## flot2b, Flotillin, Danio rerio

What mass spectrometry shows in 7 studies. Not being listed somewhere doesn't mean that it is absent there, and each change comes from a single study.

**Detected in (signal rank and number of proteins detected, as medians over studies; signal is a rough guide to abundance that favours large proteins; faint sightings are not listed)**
* sperm — rank 130 of 4700 (1 study)
* gastrointestinal tract — rank 780 of 1700 (1 study)
* larval trunk — rank 2900 of 5700 (1 study)
* atrium — rank 2800 of 5300 (1 study)
* liver — rank 2800 of 5200 (1 study)
* ventricle — rank 2900 of 5000 (1 study)
* PAC2 cells — rank 4200 of 6400 (1 study)

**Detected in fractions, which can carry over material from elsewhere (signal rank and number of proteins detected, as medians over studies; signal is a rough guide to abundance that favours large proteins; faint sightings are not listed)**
* retina photoreceptors, outer segments — rank 240 of 1000 (1 study)

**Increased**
* zebrafish PAC2 embryonic cell line cultured cells | day 28 (late stationary phase) vs day 4 (early exponential phase) | 5.3-fold (n=3)
* zebrafish PAC2 embryonic cell line cultured cells | day 18 (early stationary phase) vs day 7 (mid-exponential phase) | 2.2-fold (n=3)